Title: AAEL003161 – Adenylosuccinate synthetase, Aedes aegypti [Q17G75]

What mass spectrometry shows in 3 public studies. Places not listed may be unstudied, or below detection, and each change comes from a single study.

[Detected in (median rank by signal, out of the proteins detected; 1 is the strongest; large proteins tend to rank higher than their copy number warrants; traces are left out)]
- midgut — no. 570 of 2900 (1 study)
- Aag-2 cells (Aedes aegypti with Chikungunya virus) — no. 420 of 1300 (1 study)
- Aag-2 cells — no. 490 of 1400 (1 study)
- testis (Aedes aegypti with Wolbachia pipientis) — no. 1100 of 2400 (1 study)